## Carnitine (entries 1 to 284 of 569)

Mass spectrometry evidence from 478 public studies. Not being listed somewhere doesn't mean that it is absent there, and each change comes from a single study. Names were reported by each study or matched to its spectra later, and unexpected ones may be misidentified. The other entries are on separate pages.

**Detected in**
blood plasma (Homo sapiens)	52 studies
blood serum (Homo sapiens)	31 studies
liver (Mus musculus)	27 studies
blood serum (Mus musculus)	27 studies
blood plasma (Mus musculus)	23 studies
heart (Mus musculus)	14 studies
feces (Homo sapiens)	12 studies
urine (Homo sapiens)	11 studies
feces (Mus musculus)	9 studies
cecal contents (Mus musculus)	9 studies
brain (Mus musculus)	8 studies
kidney (Mus musculus)	8 studies
lung (Mus musculus)	7 studies
blood (Homo sapiens)	6 studies
K562 cells (Homo sapiens)	6 studies
liver (Rattus norvegicus)	6 studies
blood plasma (Rattus norvegicus)	6 studies
cerebrospinal fluid (Homo sapiens)	5 studies
red blood cells (Homo sapiens)	5 studies
skeletal muscle (Mus musculus)	5 studies
gastrocnemius muscle (Mus musculus)	5 studies
cerebrospinal fluid (Mus musculus)	5 studies
feces (microbial community with Homo sapiens)	5 studies
liver (Homo sapiens)	4 studies
left ventricle (Homo sapiens)	4 studies
quadriceps muscle (Mus musculus)	4 studies
urine (Mus musculus)	4 studies
spleen (Mus musculus)	4 studies
bone marrow-derived macrophages (Mus musculus)	4 studies
hippocampus (Rattus norvegicus)	4 studies
blood serum (Rattus norvegicus)	4 studies
A549 cells (Homo sapiens)	3 studies
bone marrow (Mus musculus)	3 studies
CD8 T cells (Mus musculus)	3 studies
soleus muscle (Mus musculus)	3 studies
cecum (Mus musculus)	3 studies
hippocampus (Mus musculus)	3 studies
cultured cells (Saccharomyces cerevisiae)	3 studies
skeletal muscle (Bos taurus)	2 studies
blood serum (Canis lupus familiaris)	2 studies
larva (Danio rerio)	2 studies
breast cancer cell lines (Homo sapiens)	2 studies
kidney cancer cell lines (Homo sapiens)	2 studies
liver cancer cell lines (Homo sapiens)	2 studies
prostate cancer cell lines (Homo sapiens)	2 studies
pancreas (Homo sapiens)	2 studies
AML cell lines (Homo sapiens)	2 studies
induced neurons (Homo sapiens)	2 studies
skeletal muscle (Homo sapiens)	2 studies
breast milk (Homo sapiens)	2 studies
multiple myeloma cells (Homo sapiens)	2 studies
saliva (Homo sapiens)	2 studies
platelets (Homo sapiens)	2 studies
MCF7 cells (Homo sapiens)	2 studies
CAR T cells (Homo sapiens)	2 studies
U2OS cells (Homo sapiens)	2 studies
BT-474 cells (Homo sapiens)	2 studies
A375 cells (Homo sapiens)	2 studies
right ventricle (Homo sapiens)	2 studies
SEM cells (Homo sapiens)	2 studies
placenta (Mus musculus)	2 studies
small intestine contents (Mus musculus)	2 studies
urine (Mus musculus with Clostridium sporogenes)	2 studies
brown adipose tissue (Mus musculus)	2 studies
CD4+ T cells (Mus musculus)	2 studies
red blood cells (Mus musculus)	2 studies
colon (Mus musculus)	2 studies
cerebral cortex (Mus musculus)	2 studies
retina (Mus musculus)	2 studies
colon contents (Mus musculus)	2 studies
frontal cortex (Mus musculus)	2 studies
cortex (Mus musculus)	2 studies
infected red blood cells (Plasmodium falciparum with Homo sapiens)	2 studies
hypothalamus (Rattus norvegicus)	2 studies
right ventricle (Rattus norvegicus)	2 studies
feces (microbial community with Mus musculus)	2 studies
sea ice (microbial community)	2 studies
seawater (microbial community)	2 studies
eggs (Aedes albopictus)	1 study
whole animal (Aphaenogaster picea)	1 study
whole body (Apis mellifera)	1 study
merozoites (Babesia divergens)	1 study
uterine fluid (Bos taurus)	1 study
blood serum (Bos taurus)	1 study
embryo (Caenorhabditis elegans)	1 study
whole animal (Caenorhabditis elegans)	1 study
cultured cells (Candida albicans)	1 study
duodenum (Canis lupus familiaris)	1 study
ileum (Canis lupus familiaris)	1 study
colon (Canis lupus familiaris)	1 study
rectum (Canis lupus familiaris)	1 study
MDCK cells (Canis lupus familiaris)	1 study
blood plasma (Canis lupus familiaris)	1 study
feces (Canis lupus familiaris)	1 study
blood plasma (Capra hircus)	1 study
milk (Capra hircus)	1 study
protonema (Ceratodon purpureus)	1 study
hemolymph (Cherax tenuimanus)	1 study
root (Cynodon transvaalensis with Belonolaimus longicaudatus)	1 study
whole larva (Danio rerio)	1 study
embryo (Danio rerio)	1 study
brain (Danio rerio)	1 study
eye (Danio rerio)	1 study
fin (Danio rerio)	1 study
heart (Danio rerio)	1 study
intestine (Danio rerio)	1 study
liver (Danio rerio)	1 study
muscle (Danio rerio)	1 study
blood serum (Danio rerio)	1 study
whole body (Drosophila melanogaster)	1 study
larva (Drosophila melanogaster)	1 study
head (Drosophila melanogaster)	1 study
whole body (Drosophila pseudoobscura)	1 study
whole body (Drosophila sechellia)	1 study
whole body (Drosophila simulans)	1 study
cultured cells (Eggerthella lenta)	1 study
fruit (Eriobotrya japonica)	1 study
cultured cells (Escherichia coli)	1 study
cultured cells (Fragilariopsis cylindrus)	1 study
cultured cells (Fusobacterium nucleatum)	1 study
latex (Hevea brasiliensis)	1 study
autonomic ganglia cancer cell lines (Homo sapiens)	1 study
biliary tract cancer cell lines (Homo sapiens)	1 study
bone cancer cell lines (Homo sapiens)	1 study
central nervous system cancer cell lines (Homo sapiens)	1 study
endometrium cancer cell lines (Homo sapiens)	1 study
haematopoietic and lymphoid cancer cell lines (Homo sapiens)	1 study
large intestine cancer cell lines (Homo sapiens)	1 study
lung cancer cell lines (Homo sapiens)	1 study
esophagus cancer cell lines (Homo sapiens)	1 study
ovary cancer cell lines (Homo sapiens)	1 study
pancreas cancer cell lines (Homo sapiens)	1 study
pleura cancer cell lines (Homo sapiens)	1 study
salivary gland cancer cell lines (Homo sapiens)	1 study
skin cancer cell lines (Homo sapiens)	1 study
soft tissue cancer cell lines (Homo sapiens)	1 study
stomach cancer cell lines (Homo sapiens)	1 study
thyroid cancer cells (Homo sapiens)	1 study
upper aerodigestive tract cancer cell lines (Homo sapiens)	1 study
urinary tract cancer cells (Homo sapiens)	1 study
SKOV3IP1 cells (Homo sapiens)	1 study
scalp (Homo sapiens)	1 study
Jurkat cells (Homo sapiens)	1 study
glioma neurospheres (Homo sapiens)	1 study
keratinocytes (Homo sapiens)	1 study
sputum (Homo sapiens)	1 study
pancreatic cyst fluid (Homo sapiens)	1 study
GSC 8-11 cells (Homo sapiens)	1 study
prostate (Homo sapiens)	1 study
muscle (Homo sapiens)	1 study
HepG2 cells (Homo sapiens)	1 study
B-cell ALL cell lines (Homo sapiens)	1 study
B-cell lymphoma cell lines (Homo sapiens)	1 study
CML cell lines (Homo sapiens)	1 study
Ewing sarcoma cell lines (Homo sapiens)	1 study
T-cell ALL cell lines (Homo sapiens)	1 study
T-cell lymphoma cell lines (Homo sapiens)	1 study
bile duct cancer cell lines (Homo sapiens)	1 study
chondrosarcoma cell lines (Homo sapiens)	1 study
colorectal cancer cell lines (Homo sapiens)	1 study
endometrial cancer cell lines (Homo sapiens)	1 study
esophageal cancer cell lines (Homo sapiens)	1 study
giant cell tumor cells (Homo sapiens)	1 study
glioma cells (Homo sapiens)	1 study
other leukemia cell lines (Homo sapiens)	1 study
NSCLC cell lines (Homo sapiens)	1 study
small cell lung cancer cells (Homo sapiens)	1 study
Burkitt lymphoma cell lines (Homo sapiens)	1 study
diffuse large B-cell lymphoma cell lines (Homo sapiens)	1 study
Hodgkin lymphoma cell lines (Homo sapiens)	1 study
medulloblastoma cell lines (Homo sapiens)	1 study
melanoma cell lines (Homo sapiens)	1 study
mesothelioma cell lines (Homo sapiens)	1 study
neuroblastoma cell lines (Homo sapiens)	1 study
osteosarcoma cell lines (Homo sapiens)	1 study
ovarian cancer cell lines (Homo sapiens)	1 study
pancreatic cancer cell lines (Homo sapiens)	1 study
skin fibroblasts (Homo sapiens)	1 study
cord blood plasma (Homo sapiens)	1 study
blood serum (Homo sapiens with Plasmodium falciparum)	1 study
fibroblasts (Homo sapiens)	1 study
OVCAR-8 cells (Homo sapiens)	1 study
NCI/ADR-RES cells (Homo sapiens)	1 study
jejunum lumen (Homo sapiens)	1 study
8988T cells (Homo sapiens)	1 study
melanoma xenograft tumor (Homo sapiens with Mus musculus)	1 study
blood platelets (Homo sapiens)	1 study
induced pluripotent stem cells (Homo sapiens)	1 study
pluripotent stem cells (Homo sapiens)	1 study
definitive endoderm (Homo sapiens)	1 study
anterior foregut endoderm (Homo sapiens)	1 study
lung progenitor cells (Homo sapiens)	1 study
xenograft tumor (Homo sapiens with Mus musculus)	1 study
HK-2 cells (Homo sapiens)	1 study
786-O cells (Homo sapiens)	1 study
786-M1A cells (Homo sapiens)	1 study
786-M2A cells (Homo sapiens)	1 study
HOG cells (Homo sapiens)	1 study
midbrain organoids (Homo sapiens)	1 study
neutrophils (Homo sapiens)	1 study
thyroid (Homo sapiens)	1 study
fallopian tube epithelial cells (Homo sapiens)	1 study
ovarian cancer cells (Homo sapiens)	1 study
UOK262 cells (Homo sapiens)	1 study
A549 cells (Homo sapiens with Rickettsia parkeri)	1 study
amniotic fluid (Homo sapiens)	1 study
prostate tumor xenograft (Homo sapiens with Mus musculus)	1 study
peripheral blood mononuclear cells (Homo sapiens)	1 study
tumor-associated myeloid cells (Homo sapiens)	1 study
esophagus (Homo sapiens)	1 study
rectal tumor (Homo sapiens)	1 study
KURAMOCHI cells (Homo sapiens)	1 study
CD8 CAR-T cells (Homo sapiens)	1 study
primary tumor (Homo sapiens)	1 study
metastatic tumor (Homo sapiens)	1 study
glioblastoma cells (Homo sapiens)	1 study
JHOC-5 cells (Homo sapiens)	1 study
skin-derived cells (Homo sapiens)	1 study
CAL-120 cells (Homo sapiens)	1 study
HCC1806 cells (Homo sapiens)	1 study
Hs 578T cells (Homo sapiens)	1 study
MDA-MB-231 cells (Homo sapiens)	1 study
MDA-MB-468 cells (Homo sapiens)	1 study
SUM159PT cells (Homo sapiens)	1 study
pulmonary artery smooth muscle cells (Homo sapiens)	1 study
lymphoblastoid cells (Homo sapiens)	1 study
HT-1080 cells (Homo sapiens)	1 study
HEK293 cells (Homo sapiens)	1 study
T cells (Homo sapiens)	1 study
MIA PaCa-2 cells (Homo sapiens)	1 study
iPSC-derived microglia (Homo sapiens)	1 study
red blood cells (Homo sapiens with Plasmodium falciparum)	1 study
vitreous humor (Homo sapiens)	1 study
A375-VR cells (Homo sapiens)	1 study
red blood cells (Homo sapiens with Babesia divergens)	1 study
natural killer cells (Homo sapiens)	1 study
IMR-90 cells (Homo sapiens)	1 study
H1299 cells (Homo sapiens)	1 study
A-498 cells (Homo sapiens)	1 study
UMRC-2 cells (Homo sapiens)	1 study
UMRC-6 cells (Homo sapiens)	1 study
clear cell renal cell carcinoma (Homo sapiens)	1 study
kidney (Homo sapiens)	1 study
right atrium (Homo sapiens)	1 study
cerebral cortex (Homo sapiens)	1 study
cerebellum (Homo sapiens)	1 study
lymphoblastoid cell lines (Homo sapiens)	1 study
neural progenitor cells (Homo sapiens)	1 study
iPSC-derived neural progenitor cells (Homo sapiens)	1 study
iPSC-derived forebrain neurons (Homo sapiens)	1 study
143B cells (Homo sapiens)	1 study
143B cells (Homo sapiens with Saccharomyces cerevisiae)	1 study
NALM-6 cells (Homo sapiens)	1 study
REH cells (Homo sapiens)	1 study
MDS-L cells (Homo sapiens)	1 study
SEM cells from CNS (Homo sapiens)	1 study
glioma stem cells (Homo sapiens)	1 study
liver (Macaca fascicularis)	1 study
hepatic portal vein serum (Macaca fascicularis)	1 study
skeletal muscle (Meleagris gallopavo)	1 study
cecal contents (Mesocricetus auratus)	1 study
gut (Mus musculus)	1 study
embryonic fibroblasts (Mus musculus)	1 study
embryonic stem cells (Mus musculus)	1 study
induced pluripotent stem cells (Mus musculus)	1 study
hindbrain (Mus musculus)	1 study
feces (Mus musculus with Bacteroides acidifaciens)	1 study
feces (Mus musculus with Clostridia)	1 study
feces (Mus musculus with Escherichia coli)	1 study
NIH-3T3 cells (Mus musculus)	1 study
glioblastoma neurospheres (Mus musculus)	1 study
hypothalamus (Mus musculus)	1 study
nucleus accumbens (Mus musculus)	1 study
cecal contents (Mus musculus with Clostridioides difficile)	1 study
tumor interstitial fluid (Mus musculus)	1 study
blood (Mus musculus)	1 study
C2C12 myoblasts (Mus musculus)	1 study
anterior cortex (Mus musculus)	1 study
soft tissue sarcoma (Mus musculus)	1 study
cecal contents (Mus musculus with Bacteroides thetaiotaomicron with Collinsella aerofaciens with Eubacterium rectale with Parabacteroides distasonis with Edwardsiella tarda)	1 study
cecal contents (Mus musculus with Bacteroides thetaiotaomicron with Collinsella aerofaciens with Eubacterium rectale with Parabacteroides distasonis with Edwardsiella tarda with Clostridium sporogenes)	1 study
cecal contents (Mus musculus with Bacteroides thetaiotaomicron)	1 study
cecal contents (Mus musculus with Clostridium sporogenes)	1 study
cecal contents (Mus musculus with Anaerostipes sp.)	1 study